Serine/threonine-protein kinase Kist (UHMK1), Homo sapiens

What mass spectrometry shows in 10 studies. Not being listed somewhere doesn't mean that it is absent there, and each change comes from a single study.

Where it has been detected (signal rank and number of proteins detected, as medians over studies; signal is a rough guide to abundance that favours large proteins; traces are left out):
  1321N1 cells: #6500 of 11000 (1 study)

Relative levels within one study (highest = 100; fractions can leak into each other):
  SK-BR-3 cells 100, HCC1569 cells 83, LCC2 cells 82, HCC70 cells 66, down to BT-549 cells 51
  ALL-PO cells 100, Jurkat cells 96, NALL-1 cells 90, MOLT-3 cells 88, down to BE-13 cells 35

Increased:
  MLN4924 (2 µM, 24 h) vs DMSO [human HEK293T cells]: quantified only in MLN4924 24 h (n=3)
  elesclomol with CuCl2 vs vehicle (DMSO) [human HT-1080 fibrosarcoma cells]: 1.7× (n=3)
  8 uM Bortezomib (4 h) vs untreated, proliferative cells [human IMR90 lung fibroblasts]: 2.8× (n=4)
  8 uM Bortezomib (4 h) vs untreated, senescent cells [human IMR90 lung fibroblasts]: 3× (n=4)
  tRNALeu(TAA) transfection vs no tRNA, both with 100 nM camptothecin [human TOV-112D ovarian cancer cells treated with transfection reagent]: 1.9× (n=3)

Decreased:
  gefitinib (48 h) vs untreated, both with BCL6 siRNA [human A431 epidermoid carcinoma cells]: 1.3× (n=3)
  Inflachromene (5 days) vs untreated [proliferative early-passage human IMR90 lung fibroblasts]: 1.6× (n=3)
  serum starvation (0.01% FBS, 1 day) vs complete medium [proliferative early-passage human IMR90 lung fibroblasts]: 1.7× (n=3)
  compound T (48 h) vs DMSO [human NCI-H660 cells]: quantified only in H660 DMSO (n=3)

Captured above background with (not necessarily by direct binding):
  1 µM XO44 probe vs no probe (DMSO only) [XO44 probe pull-downs from human MV4-11 cells]: quantified only in Probe only (n=2)